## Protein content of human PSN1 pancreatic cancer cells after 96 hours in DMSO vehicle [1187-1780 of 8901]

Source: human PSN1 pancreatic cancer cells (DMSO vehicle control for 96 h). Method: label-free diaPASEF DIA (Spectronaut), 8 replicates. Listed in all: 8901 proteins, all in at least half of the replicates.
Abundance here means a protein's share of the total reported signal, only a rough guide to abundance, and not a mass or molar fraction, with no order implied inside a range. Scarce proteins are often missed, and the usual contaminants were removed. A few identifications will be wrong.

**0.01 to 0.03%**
gene	protein_name
A0A494C0F3	EXPERA domain-containing protein
AAAS	Aladin
AATF	Protein AATF
ABCD3	ATP-binding cassette sub-family D member 3
ABCF1	ATP-binding cassette sub-family F member 1
ABHD10	Palmitoyl-protein thioesterase ABHD10, mitochondrial
ABRACL	Costars family protein ABRACL
ACAD9	Complex I assembly factor ACAD9, mitochondrial
ACADSB	Short/branched chain specific acyl-CoA dehydrogenase, mitochondrial
ACBD3	Golgi resident protein GCP60
ACOT9	Acyl-coenzyme A thioesterase 9, mitochondrial
ACSL4	Long-chain-fatty-acid--CoA ligase 4
ACSL5	Long-chain-fatty-acid--CoA ligase
ADD1	Alpha-adducin
ADD3	Gamma-adducin
ADISSP	Adipose-secreted signaling protein
ADNP	Activity-dependent neuroprotector homeobox protein
AFG3L2	Mitochondrial inner membrane m-AAA protease component AFG3L2
AGK	Acylglycerol kinase, mitochondrial
AIP	AH receptor-interacting protein
AK1	Adenylate kinase isoenzyme 1
AK3	GTP:AMP phosphotransferase AK3, mitochondrial
AK4	Adenylate kinase 4, mitochondrial
AKAP12	A-kinase anchor protein 12
AKR7A2	Aflatoxin B1 aldehyde reductase member 2
ALDH1A3	Retinaldehyde dehydrogenase 3
ALDH1B1	Aldehyde dehydrogenase X, mitochondrial
ALDH1L2	Mitochondrial 10-formyltetrahydrofolate dehydrogenase
ALDH3A2	Aldehyde dehydrogenase family 3 member A2
ALDOC	Fructose-bisphosphate aldolase C
AP1G1	AP-1 complex subunit gamma-1
AP2A2	AP-2 complex subunit alpha-2
AP3D1	AP-3 complex subunit delta-1
ARFGAP1	ADP-ribosylation factor GTPase-activating protein 1
ARHGAP1	Rho GTPase-activating protein 1
ARL2	ADP-ribosylation factor-like protein 2
ARL3	ADP-ribosylation factor-like protein 3
ARL6IP1	ADP-ribosylation factor-like protein 6-interacting protein 1
ARL6IP5	PRA1 family protein 3
ATAD1	Outer mitochondrial transmembrane helix translocase
ATP2B4	Plasma membrane calcium-transporting ATPase 4
ATP5IF1	ATPase inhibitor, mitochondrial
ATP6V0D1	V-type proton ATPase subunit d 1
ATP6V1A	V-type proton ATPase catalytic subunit A
BAG2	BAG family molecular chaperone regulator 2
BAG6	Large proline-rich protein BAG6
BANF1	Barrier-to-autointegration factor
BCS1L	Mitochondrial chaperone BCS1
BIN1	Myc box-dependent-interacting protein 1
BMS1	Ribosome biogenesis protein BMS1 homolog
BTAF1	TATA-binding protein-associated factor 172
BTF3	Transcription factor BTF3
BZW1	eIF5-mimic protein 2
BZW2	eIF5-mimic protein 1
C11orf98	Uncharacterized protein C11orf98
CARS2	Probable cysteine--tRNA ligase, mitochondrial
CASP8	Caspase-8
CAST	Calpastatin
CAV1	Caveolin-1
CAVIN1	Caveolae-associated protein 1
CBS	Cystathionine beta-synthase
CCAR1	Cell division cycle and apoptosis regulator protein 1
CCDC124	Coiled-coil domain-containing protein 124
CD2AP	CD2-associated protein
CD63	CD63 antigen
CD9	CD9 antigen
CDC5L	Cell division cycle 5-like protein
CDC73	Parafibromin
CDCP1	CUB domain-containing protein 1
CDK1	Cyclin-dependent kinase 1
CDK5RAP3	CDK5 regulatory subunit-associated protein 3
CEBPZ	CCAAT/enhancer-binding protein zeta
CENPV	Centromere protein V
CEPT1	Choline/ethanolaminephosphotransferase 1
CFAP45	Cilia- and flagella-associated protein 45
CHD1L	Chromodomain-helicase-DNA-binding protein 1-like
CHLSN	Protein cholesin
CHMP4B	Charged multivesicular body protein 4b
CHTOP	Chromatin target of PRMT1 protein
CIAPIN1	Anamorsin
CLINT1	Clathrin interactor 1
CLPP	ATP-dependent Clp protease proteolytic subunit, mitochondrial
CLPX	ATP-dependent clpX-like chaperone, mitochondrial
CLTA	Clathrin light chain A
CLUH	Clustered mitochondria protein homolog
CMBL	Carboxymethylenebutenolidase homolog
CMC1	COX assembly mitochondrial protein homolog
CNN2	Calponin-2
CNOT1	CCR4-NOT transcription complex subunit 1
CNP	2',3'-cyclic-nucleotide 3'-phosphodiesterase
COA4	Cytochrome c oxidase assembly factor 4 homolog, mitochondrial
COL6A1	Collagen alpha-1(VI) chain
COPE	Coatomer subunit epsilon
COPS2	COP9 signalosome complex subunit 2
COPS4	COP9 signalosome complex subunit 4
COX4I1	Cytochrome c oxidase subunit 4 isoform 1, mitochondrial
COX5A	Cytochrome c oxidase subunit 5A, mitochondrial
COX5B	Cytochrome c oxidase subunit 5B, mitochondrial
COX7A2	Cytochrome c oxidase subunit 7A2, mitochondrial
COX7B	Cytochrome c oxidase subunit 7B, mitochondrial
CPSF1	Cleavage and polyadenylation specificity factor subunit 1
CPT1A	Carnitine O-palmitoyltransferase 1, liver isoform
CPT2	Carnitine O-palmitoyltransferase 2, mitochondrial
CRCP	DNA-directed RNA polymerase III subunit RPC9
CSDE1	Cold shock domain-containing protein E1
CSK	Tyrosine-protein kinase CSK
CSNK2B	Casein kinase II subunit beta
CSRP1	Cysteine and glycine-rich protein 1
CSTF3	Cleavage stimulation factor subunit 3
CTBP1	C-terminal-binding protein 1
CTNNA1	Catenin alpha-1
CTNNBL1	Beta-catenin-like protein 1
CTSZ	Cathepsin Z
CYB5R3	NADH-cytochrome b5 reductase 3
CYP2S1	Cytochrome P450 2S1
DBNL	Drebrin-like protein
DCAF13	DDB1- and CUL4-associated factor 13
DCPS	m7GpppX diphosphatase
DCTN1	Dynactin subunit 1
DCTN2	Dynactin subunit 2
DCTPP1	dCTP pyrophosphatase 1
DCXR	L-xylulose reductase
DDAH1	N(G),N(G)-dimethylarginine dimethylaminohydrolase 1
DDT	D-dopachrome decarboxylase
DDX23	Probable ATP-dependent RNA helicase DDX23
DDX31	ATP-dependent DNA helicase DDX31
DDX39A	ATP-dependent RNA helicase DDX39A
DDX56	Probable ATP-dependent RNA helicase DDX56
DECR1	2,4-dienoyl-CoA reductase [(3E)-enoyl-CoA-producing], mitochondrial
DENR	Density-regulated protein
DERL1	Derlin-1
DHCR24	Delta(24)-sterol reductase
DHX29	ATP-dependent RNA helicase DHX29
DHX30	ATP-dependent RNA helicase DHX30
DIMT1	Dimethyladenosine transferase
DNAJA3	DnaJ homolog subfamily A member 3, mitochondrial
DNAJB11	DnaJ homolog subfamily B member 11
DNAJC11	DnaJ homolog subfamily C member 11
DNAJC2	DnaJ homolog subfamily C member 2
DNAJC7	DnaJ homolog subfamily C member 7
DNAJC9	DnaJ homolog subfamily C member 9
DNM2	Dynamin-2
DNMT1	DNA (cytosine-5)-methyltransferase 1
DNPEP	Aspartyl aminopeptidase
DNTTIP2	Deoxynucleotidyltransferase terminal-interacting protein 2
DOCK7	Dedicator of cytokinesis protein 7
DPP3	Dipeptidyl peptidase 3
DR1	Protein Dr1
DTYMK	Thymidylate kinase
DUSP3	Dual specificity protein phosphatase 3
DYNC1I2	Cytoplasmic dynein 1 intermediate chain 2
DYNC1LI1	Cytoplasmic dynein 1 light intermediate chain 1
DYNLL2	Dynein light chain 2, cytoplasmic
E5RI56	S-phase kinase-associated protein 1
ECHDC1	Ethylmalonyl-CoA decarboxylase
EDC4	Enhancer of mRNA-decapping protein 4
EGFR	Epidermal growth factor receptor
EIF2B3	Translation initiation factor eIF2B subunit gamma
EIF2B4	Translation initiation factor eIF2B subunit delta
EIF2B5	Translation initiation factor eIF2B subunit epsilon
EIF2D	Eukaryotic translation initiation factor 2D
EIF4A2	Eukaryotic initiation factor 4A-II
ELOB	Elongin-B
ELOC	Elongin-C
EMC1	ER membrane protein complex subunit 1
EMC6	ER membrane protein complex subunit 6
ERAP1	Endoplasmic reticulum aminopeptidase 1
ESF1	ESF1 homolog
ETHE1	Persulfide dioxygenase ETHE1, mitochondrial
EXOC5	Exocyst complex component 5
EXOSC10	Exosome complex component 10
EXOSC2	Exosome complex component RRP4
EXOSC3	Exosome complex component RRP40
EXOSC5	Exosome complex component RRP46
EXOSC8	Exosome complex component RRP43
FAF1	FAS-associated factor 1
FAF2	FAS-associated factor 2
FAM162A	Protein FAM162A
FBXO31	F-box only protein 31
FERMT1	Fermitin family homolog 1
FERMT2	Fermitin family homolog 2
FHL2	Four and a half LIM domains protein 2
FIP1L1	Pre-mRNA 3'-end-processing factor FIP1
FKBP10	Peptidyl-prolyl cis-trans isomerase FKBP10
FKBP8	Peptidyl-prolyl cis-trans isomerase FKBP8
FXR1	RNA-binding protein FXR1
GALK1	Galactokinase
GAR1	H/ACA ribonucleoprotein complex subunit 1
GBF1	Golgi-specific brefeldin A-resistance guanine nucleotide exchange factor 1
GCLM	Glutamate--cysteine ligase regulatory subunit
GFM1	Elongation factor G, mitochondrial
GFM2	Ribosome-releasing factor 2, mitochondrial
GFUS	GDP-L-fucose synthase
GGCT	Gamma-glutamylcyclotransferase
GIGYF2	GRB10-interacting GYF protein 2
GLB1	Beta-galactosidase
GNAI2	Guanine nucleotide-binding protein G(i) subunit alpha-2
GNL2	Nucleolar GTP-binding protein 2
GNPDA1	Glucosamine-6-phosphate deaminase 1
GOLT1B	Vesicle transport protein GOT1B
GPD1L	Glycerol-3-phosphate dehydrogenase 1-like protein
GPD2	Glycerol-3-phosphate dehydrogenase, mitochondrial
GPT2	Alanine aminotransferase 2
GRB2	Growth factor receptor-bound protein 2
GSS	Glutathione synthetase
GTF2F1	General transcription factor IIF subunit 1
GTF3C1	General transcription factor 3C polypeptide 1
GTF3C4	General transcription factor 3C polypeptide 4
GYS1	Glycogen [starch] synthase, muscle
H2BC26	Histone H2B type 3-B
HAT1	Histone acetyltransferase type B catalytic subunit
HCFC1	Host cell factor 1
HEATR3	HEAT repeat-containing protein 3
HEBP1	Heme-binding protein 1
HINT1	Adenosine 5'-monophosphoramidase HINT1
HIP1R	Huntingtin-interacting protein 1-related protein
HMGB3	High mobility group protein B3
HSD17B11	Estradiol 17-beta-dehydrogenase 11
HSPA14	Heat shock 70 kDa protein 14
HSPA4L	Heat shock 70 kDa protein 4L
HSPB1	Heat shock protein beta-1
HTRA2	Serine protease HTRA2, mitochondrial
IBA57	Iron-sulfur cluster assembly factor IBA57, mitochondrial
IDH3B	Isocitrate dehydrogenase [NAD] subunit beta, mitochondrial
IER3IP1	Immediate early response 3-interacting protein 1
IGF2BP2	Insulin-like growth factor 2 mRNA-binding protein 2
IMP4	U3 small nucleolar ribonucleoprotein protein IMP4
IMPA1	Inositol monophosphatase 1
IMUP	Immortalization up-regulated protein
IRF3	Interferon regulatory factor 3
IST1	IST1 homolog
ISYNA1	Inositol-3-phosphate synthase 1
ITGA3	Integrin alpha-3
ITGB4	Integrin beta-4
ITPR3	Inositol 1,4,5-trisphosphate-gated calcium channel ITPR3
IVD	Isovaleryl-CoA dehydrogenase, mitochondrial
JPT2	Jupiter microtubule associated homolog 2
KDM1A	Lysine-specific histone demethylase 1A
KIF2A	Kinesin-like protein KIF2A
KPNA1	Importin subunit alpha-5
KRR1	KRR1 small subunit processome component homolog
L2HGDH	L-2-hydroxyglutarate dehydrogenase, mitochondrial
LAMP1	Lysosome-associated membrane glycoprotein 1
LAMP2	Lysosome-associated membrane glycoprotein 2
LANCL1	Glutathione S-transferase LANCL1
LARP7	La-related protein 7
LCLAT1	Lysocardiolipin acyltransferase 1
LGALS3	Galectin-3
LMAN2	Vesicular integral-membrane protein VIP36
LNPEP	Leucyl-cystinyl aminopeptidase
LPCAT1	Lysophosphatidylcholine acyltransferase 1
LPCAT3	Lysophospholipid acyltransferase 5
LRBA	LPS responsive beige-like anchor protein
LSM2	U6 snRNA-associated Sm-like protein LSm2
LSM5	U6 snRNA-associated Sm-like protein LSm5
LSS	Lanosterol synthase
LUC7L2	Putative RNA-binding protein Luc7-like 2
LUC7L3	Luc7-like protein 3
LYPLA1	Acyl-protein thioesterase 1
LYPLAL1	Lysophospholipase-like protein 1
MAP2K1	Dual specificity mitogen-activated protein kinase kinase 1
MARCKS	Myristoylated alanine-rich C-kinase substrate
MAT2B	Methionine adenosyltransferase 2 subunit beta
MAVS	Mitochondrial antiviral-signaling protein
MBNL1	Muscleblind-like protein 1
MCM5	DNA replication licensing factor MCM5
MCM6	DNA replication licensing factor MCM6
MCM7	DNA replication licensing factor MCM7
MCTS1	Malignant T-cell-amplified sequence 1
MCU	Calcium uniporter protein, mitochondrial
MDN1	Midasin
ME1	NADP-dependent malic enzyme
MGST3	Glutathione S-transferase 3, mitochondrial
MICAL2	[F-actin]-monooxygenase MICAL2
MLKL	Mixed lineage kinase domain-like protein
MMS19	MMS19 nucleotide excision repair protein homolog
MOB1B	MOB kinase activator 1B
MOV10	Helicase MOV-10
MPG	DNA-3-methyladenine glycosylase
MPHOSPH10	U3 small nucleolar ribonucleoprotein protein MPP10
MPST	3-mercaptopyruvate sulfurtransferase
MRPL1	Large ribosomal subunit protein uL1m
MRPL12	Large ribosomal subunit protein bL12m
MRPL15	Large ribosomal subunit protein uL15m
MRPL19	Large ribosomal subunit protein bL19m
MRPL37	Large ribosomal subunit protein mL37
MRPL38	Large ribosomal subunit protein mL38
MRPL39	Large ribosomal subunit protein mL39
MRPL58	Large ribosomal subunit protein mL62
MRPL9	Large ribosomal subunit protein bL9m
MRPS22	Small ribosomal subunit protein mS22
MRPS23	Small ribosomal subunit protein mS23
MRPS7	Small ribosomal subunit protein uS7m
MT-CYB	Cytochrome b
MT-ND4	NADH-ubiquinone oxidoreductase chain 4
MT2A	Metallothionein-2
MTA1	Metastasis-associated protein MTA1
MTPN	Myotrophin
MTX2	Metaxin-2
MYDGF	Myeloid-derived growth factor
MYL9	Myosin regulatory light polypeptide 9
MYO1D	Unconventional myosin-Id
NAA25	N-alpha-acetyltransferase 25, NatB auxiliary subunit
NAA50	N-alpha-acetyltransferase 50, NatE catalytic subunit
NADK2	NAD kinase 2, mitochondrial
NARS1	Asparagine--tRNA ligase, cytoplasmic
NARS2	Asparaginyl-tRNA synthetase
NCAPD2	Condensin complex subunit 1
NCLN	BOS complex subunit NCLN
NDUFA11	NADH dehydrogenase [ubiquinone] 1 alpha subcomplex subunit 11
NDUFA12	NADH dehydrogenase [ubiquinone] 1 alpha subcomplex subunit 12
NDUFA6	NADH dehydrogenase [ubiquinone] 1 alpha subcomplex subunit 6
NDUFB10	NADH dehydrogenase [ubiquinone] 1 beta subcomplex subunit 10
NDUFB4	NADH dehydrogenase [ubiquinone] 1 beta subcomplex subunit 4
NDUFB9	NADH dehydrogenase [ubiquinone] 1 beta subcomplex subunit 9
NDUFS8	NADH dehydrogenase [ubiquinone] iron-sulfur protein 8, mitochondrial
NDUFV1	NADH dehydrogenase [ubiquinone] flavoprotein 1, mitochondrial
NDUFV2	NADH dehydrogenase [ubiquinone] flavoprotein 2, mitochondrial
NELFB	Negative elongation factor B
NHLRC2	NHL repeat-containing protein 2
NHP2	H/ACA ribonucleoprotein complex subunit 2
NHSL3	NHS-like protein 3
NIFK	MKI67 FHA domain-interacting nucleolar phosphoprotein
NIP7	60S ribosome subunit biogenesis protein NIP7 homolog
NLE1	Notchless protein homolog 1
NLN	Neurolysin, mitochondrial
NMT1	Glycylpeptide N-tetradecanoyltransferase 1
NNT	NAD(P) transhydrogenase, mitochondrial
NOC4L	Nucleolar complex protein 4 homolog
NOL6	Nucleolar protein 6
NOL7	U3 small nucleolar RNA-associated protein NOL7
NPLOC4	Nuclear protein localization protein 4 homolog
NSA2	Ribosome biogenesis protein NSA2 homolog
NT5C2	Cytosolic purine 5'-nucleotidase
NT5E	5'-nucleotidase
NTMT1	N-terminal Xaa-Pro-Lys N-methyltransferase 1
NUCB1	Nucleobindin-1
NUDCD2	NudC domain-containing protein 2
NUDT19	Acyl-coenzyme A diphosphatase NUDT19
NUDT4	Diphosphoinositol polyphosphate phosphohydrolase 2
NUMA1	Nuclear mitotic apparatus protein 1
NUP133	Nuclear pore complex protein Nup133
NUP160	Nucleoporin 160
NUP43	Nucleoporin Nup43
NUP54	Nucleoporin p54
NUP98	Nuclear pore complex protein Nup98-Nup96
NXF1	Nuclear RNA export factor 1
OGA	Protein O-GlcNAcase
OPA1	Dynamin-like GTPase OPA1, mitochondrial
OSBP	Oxysterol-binding protein 1
OSBPL8	Oxysterol-binding protein-related protein 8
OTULINL	Inactive ubiquitin thioesterase OTULINL
PAIP1	Polyadenylate-binding protein-interacting protein 1
PBDC1	Protein PBDC1
PCCB	Propionyl-CoA carboxylase beta chain, mitochondrial
PCM1	Pericentriolar material 1
PDCD2L	Programmed cell death protein 2-like
PDE12	2',5'-phosphodiesterase 12
PDLIM1	PDZ and LIM domain protein 1
PDXK	Pyridoxal kinase
PEDS1	Plasmanylethanolamine desaturase 1
PFDN4	Prefoldin subunit 4
PFDN6	Prefoldin subunit 6
PFN2	Profilin-2
PGRMC2	Membrane-associated progesterone receptor component 2
PHF5A	PHD finger-like domain-containing protein 5A
PHYKPL	5-phosphohydroxy-L-lysine phospho-lyase
PICALM	Phosphatidylinositol-binding clathrin assembly protein
PIR	Pirin
PITPNB	Phosphatidylinositol transfer protein beta isoform
PKN2	Serine/threonine-protein kinase N2
PLAA	Phospholipase A-2-activating protein
PLIN4	Perilipin-4
PLLP	Plasmolipin
PLOD1	Procollagen-lysine,2-oxoglutarate 5-dioxygenase 1
PLOD2	Procollagen-lysine,2-oxoglutarate 5-dioxygenase 2
PLRG1	Pleiotropic regulator 1
PLS1	Plastin-1
PML	Protein PML
PMM2	Phosphomannomutase 2
PNN	Pinin
POLDIP2	Polymerase delta-interacting protein 2
POLDIP3	Polymerase delta-interacting protein 3
POP1	Ribonucleases P/MRP protein subunit POP1
PPA2	Inorganic pyrophosphatase 2, mitochondrial
PPAN	Suppressor of SWI4 1 homolog
PPID	Peptidyl-prolyl cis-trans isomerase D
PPME1	Protein phosphatase methylesterase 1
PPP1R12A	Protein phosphatase 1 regulatory subunit 12A
PPP3CA	Protein phosphatase 3 catalytic subunit alpha
PRKCA	Protein kinase C alpha type
PROCR	Endothelial protein C receptor
PRPF3	U4/U6 small nuclear ribonucleoprotein Prp3
PRPS2	Ribose-phosphate pyrophosphokinase 2
PRPSAP1	Phosphoribosyl pyrophosphate synthase-associated protein 1
PRRC2C	Protein PRRC2C
PRXL2A	Peroxiredoxin-like 2A
PSIP1	PC4 and SFRS1-interacting protein
PSMB8	Proteasome subunit beta type-8
PSMD14	26S proteasome non-ATPase regulatory subunit 14
PSMD4	26S proteasome non-ATPase regulatory subunit 4
PSMG1	Proteasome assembly chaperone 1
PSPH	Phosphoserine phosphatase
PTBP3	Polypyrimidine tract-binding protein 3
PTCD3	Small ribosomal subunit protein mS39
PTPN11	Tyrosine-protein phosphatase non-receptor type 11
PTPRE	Receptor-type tyrosine-protein phosphatase epsilon
PTRH2	Peptidyl-tRNA hydrolase 2, mitochondrial
PUS7	Pseudouridylate synthase 7 homolog
PWP2	Periodic tryptophan protein 2 homolog
PYCR1	Pyrroline-5-carboxylate reductase 1, mitochondrial
PYCR2	Pyrroline-5-carboxylate reductase 2
QNG1	Queuosine 5'-phosphate N-glycosylase/hydrolase
QTRT1	Queuine tRNA-ribosyltransferase catalytic subunit 1
RAB11FIP1	Rab11 family-interacting protein 1
RAB21	Ras-related protein Rab-21
RAB31	Ras-related protein Rab-31
RAB35	Ras-related protein Rab-35
RAB3GAP2	Rab3 GTPase-activating protein non-catalytic subunit
RAB5B	Ras-related protein Rab-5B
RAB8A	Ras-related protein Rab-8A
RAD21	Double-strand-break repair protein rad21 homolog
RAD23B	UV excision repair protein RAD23 homolog B
RAD50	DNA repair protein RAD50
RAI14	Ankycorbin
RANBP2	E3 SUMO-protein ligase RanBP2
RAVER1	Ribonucleoprotein, PTB binding 1
RBM10	RNA-binding protein 10
RBM12	RNA-binding protein 12
RBM25	RNA-binding protein 25
RBM26	RNA-binding protein 26
RBM28	RNA-binding protein 28
RBM8A	RNA-binding protein 8A
RCC1	Regulator of chromosome condensation
RCL1	RNA 3'-terminal phosphate cyclase-like protein
RCN1	Reticulocalbin-1
RDH13	Retinol dehydrogenase 13
RECQL	ATP-dependent DNA helicase Q1
REEP5	Receptor expression-enhancing protein 5
RELA	Transcription factor p65
RHOG	Rho-related GTP-binding protein RhoG
RIDA	2-iminobutanoate/2-iminopropanoate deaminase
RIOX2	Ribosomal oxygenase 2
ROCK2	Rho-associated protein kinase 2
RPA1	Replication protein A 70 kDa DNA-binding subunit
RPAP3	RNA polymerase II-associated protein 3
RPIA	Ribose-5-phosphate isomerase
RPL26L1	Ribosomal protein uL24-like
RPP30	Ribonuclease P protein subunit p30
RPS15	Small ribosomal subunit protein uS19
RPS6KA3	Ribosomal protein S6 kinase alpha-3
RPS6KA4	Ribosomal protein S6 kinase alpha-4
RRP15	RRP15-like protein
RRP1B	Ribosomal RNA processing protein 1 homolog B
RRP8	Ribosomal RNA-processing protein 8
RTCA	RNA 3'-terminal phosphate cyclase
SAE1	SUMO-activating enzyme subunit 1
SAP18	Histone deacetylase complex subunit SAP18
SAR1A	Small COPII coat GTPase SAR1A
SART1	U4/U6.U5 tri-snRNP-associated protein 1
SART3	Spliceosome associated factor 3, U4/U6 recycling protein
SBDS	Ribosome maturation protein SBDS
SCAF4	SR-related and CTD-associated factor 4
SCAMP3	Secretory carrier-associated membrane protein 3
SCRIB	Protein scribble homolog
SEC13	Protein SEC13 homolog
SEC16A	Protein transport protein Sec16A
SEC23B	Protein transport protein Sec23B
SEC23IP	SEC23-interacting protein
SEC63	Translocation protein SEC63 homolog
SERPINB1	Leukocyte elastase inhibitor
SF3A2	Splicing factor 3A subunit 2
SF3B6	Splicing factor 3B subunit 6
SGTA	Small glutamine-rich tetratricopeptide repeat-containing protein alpha
SH3GL1	Endophilin-A2
SH3KBP1	SH3 domain-containing kinase-binding protein 1
SKIC8	Superkiller complex protein 8
SLC25A13	Electrogenic aspartate/glutamate antiporter SLC25A13, mitochondrial
SLC27A4	Long-chain fatty acid transport protein 4
SLC37A2	Glucose-6-phosphate exchanger SLC37A2
SLTM	SAFB-like transcription modulator
SMAD3	Mothers against decapentaplegic homolog 3
SMARCA1	SWI/SNF-related matrix-associated actin-dependent regulator of chromatin subfamily A member 1
SMARCA4	SWI/SNF-related matrix-associated actin-dependent regulator of chromatin subfamily A member 4
SMC1A	Structural maintenance of chromosomes protein 1A
SMC2	Structural maintenance of chromosomes protein 2
SMC4	Structural maintenance of chromosomes protein 4
SMS	Spermine synthase
SMU1	WD40 repeat-containing protein SMU1
SNRNP40	U5 small nuclear ribonucleoprotein 40 kDa protein
SNTB1	Beta-1-syntrophin
SNW1	SNW domain-containing protein 1
SNX1	Sorting nexin-1
SNX2	Sorting nexin-2
SNX27	Sorting nexin-27
SNX9	Sorting nexin-9
SOD1	Superoxide dismutase [Cu-Zn]
SON	Protein SON
SPAG9	C-Jun-amino-terminal kinase-interacting protein 4
SPOUT1	28S rRNA (uridine-N(3))-methyltransferase
SPR	Sepiapterin reductase
SPTLC1	Serine palmitoyltransferase 1
SQOR	Sulfide:quinone oxidoreductase, mitochondrial
SRRM1	Serine/arginine repetitive matrix protein 1
SRSF10	Serine/arginine-rich splicing factor 10
SRSF11	Serine/arginine-rich splicing factor 11
SRSF5	Serine/arginine-rich splicing factor 5
STIM1	Stromal interaction molecule 1
STXBP2	Syntaxin-binding protein 2
STXBP3	Syntaxin-binding protein 3
SUCLA2	Succinate--CoA ligase [ADP-forming] subunit beta, mitochondrial
TAF1B	TATA box-binding protein-associated factor RNA polymerase I subunit B
TBC1D15	TBC1 domain family member 15
TBCA	Tubulin-specific chaperone A
TBCB	Tubulin-folding cofactor B
TBCD	Tubulin-specific chaperone D
TBL1XR1	F-box-like/WD repeat-containing protein TBL1XR1
TBL2	Transducin beta-like protein 2
TCEA1	Transcription elongation factor A protein 1
TCERG1	Transcription elongation regulator 1
TES	Testin
TEX10	Testis-expressed protein 10
TFG	Protein TFG
THOC1	THO complex subunit 1
THOC3	THO complex subunit 3
THOC6	THO complex subunit 6
TIA1	Cytotoxic granule associated RNA binding protein TIA1
TIAL1	Nucleolysin TIAR
TIMM10	Mitochondrial import inner membrane translocase subunit Tim10
TJP1	Tight junction protein 1
TJP2	Tight junction protein 2
TKFC	Triokinase/FMN cyclase
TLN2	Talin-2
TMED7	Transmembrane emp24 domain-containing protein 7
TMEM106B	Transmembrane protein 106B
TMEM205	Transmembrane protein 205
TMEM230	Transmembrane protein 230
TMOD3	Tropomodulin-3
TNPO3	Transportin-3
TNS4	Tensin-4
TOP1MT	DNA topoisomerase I, mitochondrial
TP53BP1	TP53-binding protein 1
TPBG	Trophoblast glycoprotein
TPP2	Tripeptidyl-peptidase 2
TRA2A	Transformer-2 protein homolog alpha
TRIP12	E3 ubiquitin-protein ligase
TRMT1	tRNA (guanine(26)-N(2))-dimethyltransferase
TRMT112	Multifunctional methyltransferase subunit TRM112-like protein
TRMT61A	tRNA (adenine(58)-N(1))-methyltransferase catalytic subunit TRMT61A
TRNT1	CCA tRNA nucleotidyltransferase 1, mitochondrial
TRPV2	Transient receptor potential cation channel subfamily V member 2
TSN	Translin
TSPO	Translocator protein
TSR1	Pre-rRNA-processing protein TSR1 homolog
TTC1	Tetratricopeptide repeat protein 1
TTN	Titin
TUBA1C	Tubulin alpha-1C chain
TUBAL3	Tubulin alpha chain-like 3
TUBB2A	Tubulin beta-2A chain
TXNDC17	Thioredoxin domain-containing protein 17
UAP1	UDP-N-acetylhexosamine pyrophosphorylase
UBA3	NEDD8-activating enzyme E1 catalytic subunit
UBA6	Ubiquitin-like modifier-activating enzyme 6
UBE2L3	Ubiquitin-conjugating enzyme E2 L3
UBE3A	Ubiquitin-protein ligase E3A
UBXN1	UBX domain-containing protein 1
UBXN7	UBX domain-containing protein 7
UFL1	E3 UFM1-protein ligase 1
UGGT1	UDP-glucose:glycoprotein glucosyltransferase 1
UMPS	Uridine 5'-monophosphate synthase
UQCR10	Cytochrome b-c1 complex subunit 9
UQCRFS1	Cytochrome b-c1 complex subunit Rieske, mitochondrial
UQCRQ	Cytochrome b-c1 complex subunit 8
URB1	Nucleolar pre-ribosomal-associated protein 1
URB2	Unhealthy ribosome biogenesis protein 2 homolog
USP10	Ubiquitin carboxyl-terminal hydrolase 10
UTP25	U3 small nucleolar RNA-associated protein 25 homolog
UTP6	U3 small nucleolar RNA-associated protein 6 homolog
VASP	Vasodilator-stimulated phosphoprotein
VBP1	Prefoldin subunit 3
VMA21	Vacuolar ATPase assembly integral membrane protein VMA21
VPS26A	Vacuolar protein sorting-associated protein 26A
VPS29	Vacuolar protein sorting-associated protein 29
WDR12	Ribosome biogenesis protein WDR12
WDR18	WD repeat-containing protein 18
WDR46	WD repeat-containing protein 46
WDR82	WD repeat-containing protein 82
YIPF5	Protein YIPF5
YY1	Transcriptional repressor protein YY1
ZC3H15	Zinc finger CCCH domain-containing protein 15
ZC3HAV1	Zinc finger CCCH-type containing, antiviral 1
ZNF326	DBIRD complex subunit ZNF326
ZW10	Centromere/kinetochore protein zw10 homolog
ZYX	Zyxin